Title: Oryza sativa ILL3 IAA-amino acid hydrolase ILR1-like 3 [Q851L5]

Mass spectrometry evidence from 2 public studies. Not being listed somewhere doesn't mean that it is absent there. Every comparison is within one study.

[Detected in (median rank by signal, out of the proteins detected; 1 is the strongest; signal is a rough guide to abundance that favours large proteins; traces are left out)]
  seed — no. 1900 of 6000 (1 study)

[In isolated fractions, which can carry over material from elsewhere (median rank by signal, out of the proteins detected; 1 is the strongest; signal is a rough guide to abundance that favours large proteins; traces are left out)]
  etiolated seedling, plasma membrane — no. 210 of 1500 (1 study)

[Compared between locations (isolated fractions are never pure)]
  Oryza sativa; seed vs leaf: 4.5x lower (n=3)